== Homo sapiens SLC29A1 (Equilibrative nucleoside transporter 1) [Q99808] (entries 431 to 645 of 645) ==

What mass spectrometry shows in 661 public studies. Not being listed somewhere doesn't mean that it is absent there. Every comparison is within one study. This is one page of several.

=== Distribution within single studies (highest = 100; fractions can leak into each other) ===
* fractions of trophectoderm stem cells: extracellular vesicles 100
* Jurkat cells 100, CAL-33 cells 54, HEK293T cells 51, SK-N-AS cells 24
* stromal vascular fraction 100, white adipose tissue 81, adipocytes 42
* PH5CH hepatocytes 100, HLE cells 79, HLF cells 74, HuH-6 cells 63, down to SNU-182 cells 2
* A431 cells 100, Jurkat cells 48, NCI-H2030 cells 38, K562 cells 27, down to NCI-H1975 cells 16
* MIA PaCa-2 cells 100, PANC-1 cells 51, Panc 10.05 cells 27, SW1990 cells 26, down to HPAC cells 1
* PH5CH cells 100, PH5CM-LTb1 cells 86, PH5CH-LTm cells 83, HLE cells 79, down to SNU-182 cells 2
* K562 cells 100, NOMO-1 cells 64, MOLM-16 cells 40
* fractions of HEK293T cells: REEP5-positive ER membrane vesicles 100, microsomes 48, whole 17

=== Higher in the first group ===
* human 22Rv1 prostate cancer cells | long-term zinc treatment vs untreated | 2.2x (n=3)
* human A673 Ewing sarcoma cells | 3D culture vs 2D adherent culture, control shGFP cells | 1.4x (n=3)
* primary B cells isolated from human peripheral blood and cultured | EBV infection (2 days) vs uninfected | 7.7x (n=3)
* primary B cells isolated from human peripheral blood and cultured | EBV infection (4 days) vs uninfected | 18x (n=3)
* primary B cells isolated from human peripheral blood and cultured | EBV infection (7 days) vs uninfected | 14x (n=3)
* primary B cells isolated from human peripheral blood and cultured | EBV infection (14 days) vs uninfected | 13x (n=3)
* primary B cells isolated from human peripheral blood and cultured | EBV infection (28 days) vs uninfected | 13x (n=3)
* large extracellular vesicles isolated from blood plasma of healthy adults | 7 days storage vs immediate processing, citrate tube | 10x (n=3)
* human Calu-3 lung adenocarcinoma cells | alpha variant SARS-CoV-2 (7 days) vs not infected | 1.3x (n=3)
* primary chronic lymphocytic leukemia B cells from peripheral blood of patients, cultured ex vivo | 48 h after BCR stimulation vs before stimulation | quantified only in 48 h (n=6)
* primary chronic lymphocytic leukemia B cells from peripheral blood of patients, cultured ex vivo | 96 h after BCR stimulation vs before stimulation | quantified only in 96 h (n=6)
* primary human coronary artery endothelial cells cultured for 7 days | 1% O2 vs 20% O2 for 7 days | 2.5x (n=5)
* normal human dermal fibroblasts cultured in vitro | conversion into adipocyte-like cells vs non-converted fibroblasts | 8.6x (n=6)
* human HCT116 colorectal cancer cells | BRG1 knockout after 8 months vs early time point | 1.4x (n=2)
* human Flp-In T-REx HEK293 cells inducibly expressing V5-FLAG-tagged GCase or empty vector | L444P GCase overexpression vs empty vector | 1.3x (n=2)
* human HEK293 cells | MFN2-FLAG re-expression vs MFN2 knockout | 1.7x (n=5)
* lysosomes purified from human HEK293T cells | LYSET knockout vs wild type | 3.6x (n=3)
* human hematopoietic stem cells cultured ex vivo | day 11 vs day 7 of culture | 2.9x (n=4)
* human HFF-1 foreskin fibroblasts | HCMV infection (72 h) vs mock, in wild-type cells | 3.1x (n=4)
* human HFFF-TERT fibroblasts | MG132 (from 2 h after infection) vs no MG132, in vaccinia virus infection at 12 h | 1.7x (n=3)
* human HMC3 microglial cells | narciclasine (24 h) vs DMSO | 1.5x (n=3)
* human HMC3 microglial cells | Torin2 (24 h) vs DMSO | 2.5x (n=3)
* day-12 induced neurons derived from human H9 embryonic stem cells | ATG12 knockout vs wild type | 1.4x (n=3)
* human induced pluripotent stem cells 201B7 vs human dermal fibroblasts HDF1388 in culture | iPSC 201B7 vs parental dermal fibroblasts | 18x (n=3)
* human ChiPS4 induced pluripotent stem cells | ML792 (400 nM, 24 h) vs DMSO vehicle | 2.2x (n=4)
* human ChiPS4 induced pluripotent stem cells | ML792 (400 nM, 48 h) vs DMSO vehicle | 2.5x (n=4)
* human JeKo-1 mantle cell lymphoma cells with CRISPR activation | RNF19B activation vs non-targeting control, both after CTL019 CAR-T cells | 2x (n=3)
* human K562 cells | HSP90beta knockout vs empty vector | 1.7x (n=5)
* primary human kidney proximal tubular epithelial cells (hTECs) expanded in culture | TGF-β for 48 h (samples labelled tgfb_1ug) vs untreated | 1.4x (n=3)
* primary human kidney proximal tubular epithelial cells (hTECs) expanded in culture | TGF-β for 48 h (samples labelled tgfb_2ug) vs untreated | 1.4x (n=3)
* immortalized human KM155C25 skeletal muscle satellite cells | differentiation day 1 (24 h) vs proliferating myoblasts (day -1) | 1.7x (n=3)
* immortalized human KM155C25 skeletal muscle satellite cells | differentiation day 2 (48 h) vs proliferating myoblasts (day -1) | 2.9x (n=3)
* immortalized human KM155C25 skeletal muscle satellite cells | differentiation day 3 (72 h) vs proliferating myoblasts (day -1) | 2.2x (n=3)
* immortalized human KM155C25 skeletal muscle satellite cells | differentiation day 4 (96 h) vs proliferating myoblasts (day -1) | 1.6x (n=3)
* conditioned medium of human LX-2 hepatic stellate cell line | TGF-β1 vs untreated | 2.1x (n=4)
* IL-2 expanded human MAIT cells isolated from blood and cultured | stimulation (anti-CD3/CD28, IL-12, IL-18, 18 h) vs IL-2 only | 1.5x (n=4)
* cytosolic fraction of human MB135 myoblasts with inducible PABPN1 Ala16 | doxycycline-induced expanded PABPN1 (Ala16) vs vehicle | 1.6x (n=3)
* human MDA-MB-231 breast cancer cells | actinomycin D (18 h) vs untreated | 1.6x (n=5)
* human RWPE-1 benign prostate epithelial cells | KSFM vs MEM culture medium in RWPE-1 cells | 1.9x (n=3)
* human SH-SY5Y neuroblastoma cells | heterozygous USP7 knockout vs wild type, differentiated | 2.5x (n=3)
* small extracellular vesicles from human triple-negative breast cancer cells | chloroquine vs untreated | 1.4x (n=3)
* tissue-engineered human veins | reconditioning with whole blood vs decellularized | 1.6x (n=15)
* human WaGa Merkel cell carcinoma cells | TA shRNA knockdown vs no knockdown, both with doxycycline for 9 days | 1.6x (n=3)

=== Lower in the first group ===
* human 1BR3-hTERT immortalized fibroblasts | 6 Gy irradiation (48 h) vs untreated, in PBRM1 knockout cells | 1.4x (n=2)
* human A375 melanoma cells | gemcitabine (20 nM, 24 h) vs untreated | 2x (n=3)
* human A375 melanoma cells | CR-1-31-B (10 nM, 36 h) vs DMSO | 1.9x (n=4)
* human A549 lung adenocarcinoma cells | bleomycin (60 ug/mL, 72 h) vs DMSO control | 1.6x (n=5)
* human A549 lung carcinoma cells | cisplatin vs dimethylformamide vehicle | 1.7x (n=5)
* human A673 Ewing sarcoma cells with doxycycline-inducible EWSR1-FLI1 shRNA | doxycycline-induced EWSR1-FLI1 knockdown vs untreated | 1.6x (n=3)
* human BT474 breast cancer cells | 20 µM E2 vs untreated | 4.1x (n=4)
* human CHLA-10 Ewing sarcoma cells with doxycycline-inducible EWSR1-FLI1 shRNA | doxycycline-induced EWSR1-FLI1 knockdown vs untreated | 3x (n=3)
* 10-week cortical organoids differentiated from human induced pluripotent stem cells vs human induced pluripotent stem cells (UCLiOO017-A-1 line) | cortical organoids (IDMA medium) vs undifferentiated iPSCs | quantified only in iPSC (n=3)
* cultured human cancer cells carrying mutant p53 R273H | p53 and p62 double knockdown vs control shRNA | 1.6x (n=2)
* human Daoy medulloblastoma cells | LIN28B siRNA vs non-targeting control siRNA | 1.7x (n=3)
* embryoid bodies differentiated from human hi12 iPSCs vs human hi12 induced pluripotent stem cells | embryoid bodies vs iPSCs | 4x (n=3)
* embryoid bodies differentiated from human H9 embryonic stem cells vs human H9 embryonic stem cells | embryoid body differentiation vs undifferentiated stem cells | 2.3x (n=3)
* embryoid bodies differentiated from human HS980 embryonic stem cells vs human HS980 embryonic stem cells | embryoid body differentiation vs undifferentiated stem cells | 2.1x (n=3)
* pan-cytokeratin-positive keratinocytes laser-microdissected from FFPE skin biopsies of people | toxic epidermal necrolysis vs healthy skin | 2.4x (n=5)
* human EW-22 Ewing sarcoma cells with doxycycline-inducible EWSR1-FLI1 shRNA | doxycycline-induced EWSR1-FLI1 knockdown vs untreated | 1.8x (n=3)
* human EW-3 Ewing sarcoma cells with doxycycline-inducible EWSR1-ERG shRNA | doxycycline-induced EWSR1-ERG knockdown vs untreated | 1.9x (n=3)
* microdissected parenchymal regions of pancreas from pancreatic ductal adenocarcinoma patients | neoplastic parenchyma vs histologically healthy acinar parenchyma | 2.2x (n=9)
* human GSC456 glioblastoma stem cells | YRDC knockdown vs control knockdown, both in high threonine medium | 1.5x (n=4)
* human HCC827 lung adenocarcinoma cells | gefitinib-resistant HCC827/GR vs parental HCC827 | 2.4x (n=3)
* human HCCLM3 hepatocellular carcinoma cells | TGFB1 (10 ng/mL, 48 h) vs untreated | quantified only in untreated (n=3)
* human HEK293 cells | BI03058451 (1 µM, 24 h) vs DMSO | 1.3x (n=3)
* human HEK293 cells | COX6B1 knockout vs wild type | 1.7x (n=3)
* human HEK293 cells | ATP5F1B knockout vs wild type | 1.6x (n=3)
* human HEK293 cells | SDHA knockout vs control | 1.6x (n=3)
* human HEK293T cells | chronic heat stress 39 °C for 1 day vs 37 °C, Hsp90β knockout | 1.7x (n=3)
* human HEK293T cells | chronic heat stress 39 °C for 4 days vs 37 °C, Hsp90β knockout | 1.7x (n=3)
* human HEK293T cells | miR-34a vs negative control siRNA | 2.4x (n=5)
* human HEK293T cells | abasic-modified miR-34a vs negative control siRNA | 2.2x (n=5)
* human induced pluripotent stem cells undergoing hepatogenic differentiation | day 12 of hepatogenic differentiation vs day 0 undifferentiated | 3.1x (n=4)
* immature hepatocytes (day 16 of differentiation) derived from human embryonic stem cells | HNF4A DNA-binding domain deletion vs wild type, at day 16 | 1.7x (n=4)
* human HL-60 acute myeloid leukemia cells | venetoclax-azacitidine resistant subline vs parental | 1.6x (n=4)
* human HT-1080 fibrosarcoma cells | miR-940 overexpression vs control pre-miR transfection | 4.2x (n=4)
* human HT-29 colorectal adenocarcinoma cells | 25 µM mitragynine (24 h) vs DMSO vehicle | quantified only in vehicle control (n=5)
* human Huh7.5 hepatoma cells transduced with lentivirus | Zika virus infection vs mock, in empty-vector control cells | 2.3x (n=4)
* human imBMEP-A immortalized bone marrow erythroid progenitor cells | day 7 vs day 0 of differentiation | 1.6x (n=8)
* NP-40-insoluble fraction of human IMR90 lung fibroblasts | replicative senescent vs proliferative, both ATP-supplemented | quantified only in Proliferative ATP (n=4)
* proliferative early-passage human IMR90 lung fibroblasts | Inflachromene (5 days) vs untreated | 3.1x (n=3)
* proliferative early-passage human IMR90 lung fibroblasts | serum starvation (0.01% FBS, 1 day) vs complete medium | 3.4x (n=3)
* induced hepatocytes differentiated from human iPSCs in culture vs human induced pluripotent stem cells | induced hepatocytes vs iPSCs, both control | 4.1x (n=5)
* human hiPSC-derived Ngn2-induced neurons vs human hiPSCs | Ngn2-induced neurons (18 days) vs hiPSCs | 9.9x (n=2)
* human iPSC-derived NGN2-induced glutamatergic neurons | differentiation time point 10 vs time point 1 | 3.7x (n=2)
* H9 human embryonic stem cells differentiating into induced neurons by NGN2 induction | day 2 vs day 0 of neuronal differentiation | 1.7x (n=2)
* H9 human embryonic stem cells differentiating into induced neurons by NGN2 induction | day 4 vs day 0 of neuronal differentiation | 2.8x (n=2)
* H9 human embryonic stem cells differentiating into induced neurons by NGN2 induction | day 6 vs day 0 of neuronal differentiation | 3.6x (n=2)
* H9 human embryonic stem cells differentiating into induced neurons by NGN2 induction | day 8 vs day 0 of neuronal differentiation | 2.7x (n=2); this study has 2 more such comparisons
* human iPSC-derived NGN2-induced glial-free excitatory neurons (igNeurons) differentiated from iPSCs | 9 days of differentiation vs undifferentiated iPSCs | 3.1x (n=3)
* human iPSC-derived NGN2-induced glial-free excitatory neurons (igNeurons) differentiated from iPSCs | day 40 neurons vs undifferentiated iPSCs | 6.1x (n=3)
* human iPSC-derived cells carrying doxycycline-inducible NGN2, cultured feeder-free | day 7 of neuronal induction vs undifferentiated iPSCs | 12x (n=3)
* human iPSC-derived cells carrying doxycycline-inducible NGN2, cultured feeder-free | day 14 of neuronal induction vs undifferentiated iPSCs | 10x (n=3)
* human iPSC-derived endothelial cells vs human induced pluripotent stem cells | iPSC-derived endothelial cells (day 21) vs undifferentiated iPSCs | 15x (n=3)
* human induced pluripotent stem cells differentiated into keratinocytes in culture | day 17 of differentiation vs day 0 | 3.6x (n=5)
* human KOLF2.1J iPSCs differentiated into neurons in culture | day 3 of neuronal differentiation vs undifferentiated iPSCs | 2.5x (n=5)
* human KOLF2.1J iPSCs differentiated into neurons in culture | day 7 of neuronal differentiation vs undifferentiated iPSCs | 3.9x (n=5)
* human KOLF2.1J iPSCs differentiated into neurons in culture | day 10 of neuronal differentiation vs undifferentiated iPSCs | 3.8x (n=5)
* human KOLF2.1J iPSCs differentiated into neurons in culture | day 14 of neuronal differentiation vs undifferentiated iPSCs | 3.1x (n=5); this study has 2 more such comparisons
* human Ff-I01 iPSCs differentiated into hepatocyte-like cells in 2D culture | day 4 of differentiation vs day 0 iPSCs | 2.7x (n=2)
* human Ff-I01 iPSCs differentiated into hepatocyte-like cells in 2D culture | day 7 of differentiation vs day 0 iPSCs | 2.3x (n=3)
* human Ff-I01 iPSCs differentiated into hepatocyte-like cells in 2D culture | day 9 of differentiation vs day 0 iPSCs | 2.2x (n=3)
* human Ff-I01 iPSCs differentiated into hepatocyte-like cells in 2D culture | day 11 of differentiation vs day 0 iPSCs | 4.5x (n=3); this study has 3 more such comparisons
* human JeKo-1 mantle cell lymphoma cells with CRISPR activation | CTL019 CAR-T cells (3 days) vs no CAR-T cells, non-targeting control | 1.8x (n=3)
* human K562 cells with SNORD98 gene inactivated | PMA vs untreated, in SNORD98-inactivated cells | 1.7x (n=4)
* human KASUMI-10 acute lymphoblastic leukemia cells | triciribine (24 h) vs DMSO (24 h) | 1.3x (n=4)
* human LNCaP prostate cancer cells vs human RWPE-1 benign prostate epithelial cells | LNCaP prostate cancer cells vs benign RWPE-1 cells, both in MEM | 1.5x (n=3)
* human LUHMES cells differentiated towards neurons in culture | day 15 of differentiation vs day 0, wild type | 5x (n=3)
* lung tissue of non-small cell lung cancer patients | lung tumor vs normal tumor-adjacent tissue | 2x (n=25)
* membrane proteins from human lung adenocarcinoma cell lines | CL1-5 cell line vs CL1-0 cell line | 4x (n=3)
* human MCF7 breast cancer cells | long-term estrogen-deprived (LTED) vs parental, both serum-starved and unstimulated | 1.7x (n=3)
* human MCF7 breast cancer cells | long-term estrogen deprivation vs parental regular medium | 1.6x (n=3)
* human MDA-MB-231 breast cancer cells | palbociclib (7 days) vs DMSO, in serum-containing medium | 1.6x (n=2)
* human MDA-MB-231 breast cancer cells | palbociclib (7 days) vs DMSO, serum-free medium for the last 24 h | 1.3x (n=3)
* human MKL-1 Merkel cell carcinoma cells | TA shRNA knockdown vs wild type (10 days) | 2x (n=3)
* human MM.1S multiple myeloma cells | palbociclib (24 h) vs DMSO | 1.5x (n=2)
* human MM.1S multiple myeloma cells | YKL-06-102 (24 h) vs DMSO | 1.8x (n=2)
* human MO3.13 oligodendroglial cell line | PMA vs untreated | 1.6x (n=3)
* human MOLM-14 acute myeloid leukemia cells | 100 nM crenolanib vs DMSO control | 2x (n=3)
* human MOLM-14 acute myeloid leukemia cells | crenolanib plus HPI-1 combination vs DMSO control | 2.2x (n=3)
* extracellular vesicles secreted by human MOLM-14 acute myeloid leukemia cells | 100 nM crenolanib vs DMSO control | 2.1x (n=3)
* extracellular vesicles secreted by human MOLM-14 acute myeloid leukemia cells | 10 nM crenolanib plus 50 nM HPI-1 vs DMSO control | 1.9x (n=3)
* 3D neural stem cell spheroids derived from human SBAD2 iPSCs by neural induction vs human SBAD2 induced pluripotent stem cells | day 21 neural stem cells vs day 0 iPSCs | 2.5x (n=5)
* human PC-3 prostate cancer cells | β-boswellic acid (50 µM, 48 h) vs untreated | 1.9x (n=3)
* human POE Ewing sarcoma cells with doxycycline-inducible EWSR1-FLI1 shRNA | doxycycline-induced EWSR1-FLI1 knockdown vs untreated | 2.6x (n=3)
* human RD-ES Ewing sarcoma cells with doxycycline-inducible EWSR1-FLI1 shRNA | doxycycline-induced EWSR1-FLI1 knockdown vs untreated | 2.8x (n=3)
* human ReNcell neural stem cells differentiated into neurons | day 8 vs day 0 of neuronal induction, 2D culture | 2.9x (n=2)
* human ReNcell neural stem cells differentiated into neurons | day 18 vs day 0 of neuronal induction, 2D culture | 2.3x (n=2)
* human SEM B-cell acute lymphoblastic leukemia cells carrying an auxin-inducible degron on CTCF | CTCF degradation by IAA (48 h) vs untreated | 1.5x (n=3)
* in vitro differentiated human SGBS adipocytes | 10 µM TCBPA vs DMSO (8 days) | 2.1x (n=4)
* human SH-SY5Y neuroblastoma cells | differentiated vs undifferentiated, wild type | 1.9x (n=3)
* human SH-SY5Y neuroblastoma cells | retinoic acid then retinoic acid plus TPA in 10% FBS for 6 days vs undifferentiated | 3.6x (n=3)
* human SH-SY5Y neuroblastoma cells | retinoic acid in 3% FBS for 6 days vs undifferentiated | 1.6x (n=3)
* human SH-SY5Y neuroblastoma cells | retinoic acid then retinoic acid plus TPA in 3% FBS for 6 days vs undifferentiated | 3.8x (n=3)
* human SH-SY5Y neuroblastoma cells | differentiation for 10 days vs undifferentiated, wild type | 2.9x (n=3)
* human SK-ES-1 Ewing sarcoma cells with doxycycline-inducible EWSR1-FLI1 shRNA | doxycycline-induced EWSR1-FLI1 knockdown vs untreated | 2.3x (n=3)
* human pluripotent stem cells differentiating into cerebral organoids | 4 days vs 0 min of differentiation | 1.6x (n=4)
* human pluripotent stem cells differentiating into cerebral organoids | 8 days vs 0 min of differentiation | 1.9x (n=4)
* human SW1222 colorectal cancer cells | acidic pH 6.4 vs pH 7.4, both in hypoxia | 1.8x (n=3)
* undifferentiated human THP-1 monocytic cells | 20 nm ammonium gold nanoparticles (15 µg/mL, 24 h) vs untreated | 2.1x (n=3)
* human wild-type THP-1 cells | PMA (24 h) vs untreated | 2.4x (n=4)
* PMA-differentiated human THP-1 macrophages | M1-like polarization (IFN-gamma + LPS) vs M0 macrophages | 1.8x (n=3)
* human naive pluripotent stem cells differentiated in 2D culture toward trophectoderm | 2% DMSO vs N2B27 medium without DMSO | 1.8x
* human U1 promonocytic cells latently infected with HIV-1 | prostratin vs untreated | 2.5x (n=3)
* human U1 promonocytic cells latently infected with HIV-1 | DON vs untreated | 1.5x (n=3)
* human U1 promonocytic cells latently infected with HIV-1 | DON plus prostratin vs untreated | 1.7x (n=3)
* human U937 promonocytic cells | prostratin vs untreated | 1.9x (n=3)
* human U937 promonocytic cells | DON plus prostratin vs untreated | 1.5x (n=3)
* human VCaP prostate cancer cells after 2 days in hormone-deprived medium | 1 nM R1881 for 28 h vs DMSO | 1.8x (n=3)

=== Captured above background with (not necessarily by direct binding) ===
* streptavidin pull-downs from human 16HBE bronchial epithelial cells | CAR-BirA BioID vs control construct | quantified only in CAR-BirA (n=4)
* PhastID proximity-labeling streptavidin pull-downs from human A549 cells | wild-type KRAS PhastID pull-down vs no-bait control | 51x (n=3)
* PhastID proximity-labeling streptavidin pull-downs from human A549 cells | KRAS G12C PhastID pull-down vs no-bait control | 40x (n=3)
* PhastID proximity-labeling streptavidin pull-downs from human A549 cells | KRAS G12D PhastID pull-down vs no-bait control | 45x (n=3)
* PhastID proximity-labeling streptavidin pull-downs from human A549 cells | KRAS G12V PhastID pull-down vs no-bait control | 24x (n=3)
* streptavidin pull-downs from sucrose-gradient fractions of human cells expressing MyrPalm-BirA* vs streptavidin pull-downs from sucrose-gradient fractions of human cells expressing BirA* | MyrPalm-BirA* with biotin vs non-targeted BirA* | quantified only in MyrPalm plus biotin (n=2)
* antibody pull-downs from live cultured human cells | 2E7 antibody pull-down vs control IgG pull-down, both with in situ crosslinking | quantified only in 2E7 crosslinked (n=2)
* streptavidin pull-downs of BioID-labelled proteins from human Flp-In T-REx 293 cells | RPAP3 BioID vs EGFP BioID, with FBS | 2.2x (n=3)
* streptavidin pull-downs of BioID-labelled proteins from human Flp-In T-REx 293 cells | RPAP3 BioID vs EGFP BioID, starvation | 2.4x (n=3)
* BirA*-FLAG bait BioID streptavidin pull-downs from human Flp-In T-REx 293 cells | Kir2.1 wild-type BioID vs transmembrane control BioID | quantified only in Kir2.1 WT (n=3)
* BirA*-FLAG bait BioID streptavidin pull-downs from human Flp-In T-REx 293 cells | Kir2.1 Δ314-315 mutant BioID vs transmembrane control BioID | quantified only in Kir2.1 mutant (n=3)
* streptavidin pull-downs of biotinylated proteins from human HEK293 cells | TurboID-CFTR WT pull-down vs non-transfected cells | quantified only in TurboID-CFTR WT (n=4)
* streptavidin pull-downs of miniTurbo proximity labelling in human Flp-In T-REx 293 cells | LYN-miniTurbo pull-down vs GFP-miniTurbo, both DMSO | 3.6x (n=3)
* GlcNAz click-chemistry pull-downs from human HEK293T cells | GlcNAz labeling vs no GlcNAz | 5.4x (n=3)
* cell surface of human 293T cells | biotinylated glycoproteins vs non-biotinylated background, parental cells | 2700x (n=4)
* cell surface of human 293T cells | biotinylated glycoproteins vs non-biotinylated background, TECPR2 mutant cells | 2600x (n=4)
* probe-labelled, click-enriched proteins from human HEK293T cells overexpressing ZDHHC20 | ZDHHC20(Y181G) vs wild-type ZDHHC20, both labelled with 18-Bz probe | 2.8x (n=4)
* Virotrap particle anti-FLAG pull-downs from human HEK293T cells | PXN N-terminal proteoform pull-down vs eDHFR control | 2.1x (n=3)
* anti-FLAG pull-downs from human HEK293T cells | FLAG-USP19 pull-down vs FLAG-MXRA8 pull-down | quantified only in USP19 bait (n=4)
* anti-FLAG pull-downs from human HEK293T cells co-expressing PLD3 and FICD | PLD3-FLAG pull-down vs untagged PLD3 control | quantified only in PLD3-FLAG bait (n=3)
* GFP-Trap pull-downs from lentivirally transduced human HUVECs | mEGFP-SEC22B pull-down vs mEGFP alone pull-down | quantified only in SEC22B-GFP (n=3)
* human Group 3 medulloblastoma cells | NDP52 IP vs control IP, both irradiated | 2.1x (n=3)
* NeutrAvidin pull-downs from polarized human T84 cell monolayers on transwell inserts | basolateral biotinylated pull-down vs non-biotinylated background | 4x (n=4)

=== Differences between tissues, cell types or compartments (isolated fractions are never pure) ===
* Homo sapiens extracellular vesicles | adipocyte-fraction EVs vs stromal vascular fraction EVs | 1.8x lower (n=11)
* Homo sapiens | primary adipocytes vs stromal vascular fraction | 2.4x lower (n=7)
* cortical brain tissue of healthy adult humans | isolated cerebral vessels vs bulk cortical tissue | 7.9x higher (n=4)
* conditioned medium of human DiFi colorectal cancer cells | exomeres vs extracellular vesicle pellet, 2D culture | 6.7x lower (n=3)
* conditioned medium of human DiFi colorectal cancer cells | supermeres vs extracellular vesicle pellet, 2D culture | quantified only in EV pellet 2D (n=3)
* conditioned medium of human DiFi colorectal cancer cells | supermeres vs extracellular vesicle pellet, 3D culture | quantified only in EV pellet 3D (n=3)
* conditioned medium of human DiFi colorectal cancer cells grown in a 3D hollow-fiber bioreactor | non-vesicular fraction vs small EVs | 13x lower (n=4)
* Homo sapiens | foreskin fibroblasts vs H9 embryonic stem cells | 1.7x lower (n=3)
* Homo sapiens | foreskin fibroblasts vs HS980 embryonic stem cells | 2.3x lower (n=3)
* Homo sapiens HBMEC/ciB cells | plasma membrane vs crude membrane in HBMEC/ciB cells | 1.8x higher (n=3)
* Homo sapiens hCMEC/D3 cells | plasma membrane vs crude membrane in hCMEC/D3 cells | 1.6x higher (n=3)
* Homo sapiens HEK293 cells | plasma membrane vs whole cell lysate | 59x higher (n=3)
* human HEK293T cells expressing cleavable epitope-tagged REEP5 | microsomes vs cell lysate | 2.4x higher (n=3)
* human HEK293T cells expressing cleavable epitope-tagged SEC61b | microsomes vs cell lysate | 1.5x higher (n=3)
* Homo sapiens | HepG2 cells vs PH5CH hepatocytes | 2.1x lower (n=3)
* Homo sapiens | HT-29 cells vs iPSCs | 5.1x lower (n=3)
* Homo sapiens | HUVECs vs iPSCs | 2.5x lower (n=3)
* Homo sapiens | hiPS cells vs HEK293 cells, both carrying inducible KRAB-dCas9 | 21x higher (n=3)
* extracellular vesicles from conditioned medium of human Jurkat cells | 30,000 g pellet vs 10,000 g pellet | 1.9x higher (n=3)
* extracellular vesicles from conditioned medium of human Jurkat cells | 100,000 g pellet vs 10,000 g pellet | 3.4x higher (n=3)
* Homo sapiens | liver sinusoidal endothelial cells vs hepatocytes | 4.5x higher (n=3)
* human neural stem cells | nucleus vs cytosol | 1.6x higher (n=4)
* Homo sapiens | islets vs exocrine tissue, non-pregnant | 2x higher (n=6)
* Homo sapiens | RKO cells vs iPSCs | 1.4x higher (n=3)
* human SW480 colorectal cancer cells | small extracellular vesicles vs cell lysate | 7x higher (n=3)
* human SW480 colorectal cancer cells | large extracellular vesicles vs cell lysate | 8.2x higher (n=3)
* human SW620 colorectal cancer cells | small extracellular vesicles vs cell lysate | 7.2x higher (n=3)
* human SW620 colorectal cancer cells | large extracellular vesicles vs cell lysate | 6.3x higher (n=3)
* Homo sapiens trophectoderm stem cells | extracellular vesicles vs whole cell lysate | quantified only in EVs (n=6)

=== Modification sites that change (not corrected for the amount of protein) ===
* K249 ubiquitination (GlyGly on lysine) (Q99808): human TMD8 B-cell lymphoma cells | CSK inhibitor (5 min) vs DMSO | 1.7x higher (n=2)
* S254 phosphorylation (Q99808): human BL-2 Burkitt lymphoma cells | 30 min anti-IgM stimulation vs unstimulated, both with DMSO solvent | 1.3x lower (n=2)
* S254 phosphorylation (Q99808): human MCF-7 breast cancer cells | FGF4 (1 h) vs untreated | 2.5x higher (n=3)
* S254 phosphorylation (Q99808): human PANC-1 pancreatic carcinoma cells | vvDD-IL2 vaccinia virus infection vs mock | 1.4x lower (n=4)
* S271 phosphorylation (Q99808): human pluripotent stem cells differentiating into cerebral organoids | 8 days vs 0 min of differentiation | 1.6x lower (n=4)